# sql-1 – Suppressor of gpa-3QL dye-filling defect in Caenorhabditis elegans [D0Z5P0]

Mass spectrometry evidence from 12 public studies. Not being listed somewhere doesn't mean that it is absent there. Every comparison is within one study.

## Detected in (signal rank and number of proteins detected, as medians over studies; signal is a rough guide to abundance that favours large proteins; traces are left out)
whole organism [#1500 of 4800 (2 studies, 820 to 2300)]
young adult [#1700 of 5200 (2 studies, 1100 to 2300)]
larva [#1600 of 3300 (1 study)]
whole animal [#3200 of 5200 (2 studies, 3000 to 3400)]
whole body [#3200 of 5000 (2 studies)]

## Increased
L3 larvae (exiting dauer) vs dauer larvae, in whole daf-2(e1370) mutant Caenorhabditis elegans larvae: 18× (n=3)
added Sip1 vs no added chaperone, in soluble fraction of lysate from non-synchronized hsp-17 deletion Caenorhabditis elegans heated at 37 °C: 1.8× (n=4)

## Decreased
day 15 vs day 1 of adulthood, wild type, in whole adult C. elegans worms: 2.1× (n=4)
200 µg/mL silica nanoparticles vs water mock control, in whole 4-day-old adult Caenorhabditis elegans EG1285 unc-47p::GFP GABAergic reporter worms: 1.5× (n=6)

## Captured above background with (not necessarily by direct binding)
DAF-16::TurboID pull-down vs control line pull-down, wild-type background, in streptavidin pull-downs of biotinylated proteins from whole Caenorhabditis elegans animals: 40× (n=3)